**khdc4 – KH homology domain-containing protein 4, Danio rerio**

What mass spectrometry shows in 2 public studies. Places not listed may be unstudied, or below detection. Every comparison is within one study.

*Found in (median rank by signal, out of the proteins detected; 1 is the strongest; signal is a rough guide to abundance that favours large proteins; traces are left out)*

- PAC2 cells; no. 3500 of 6400 (1 study)
- embryo; no. 4200 of 7700 (1 study)

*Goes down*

- day 28 (late stationary phase) vs day 4 (early exponential phase), in zebrafish PAC2 embryonic cell line cultured cells: 1.5x (n=3)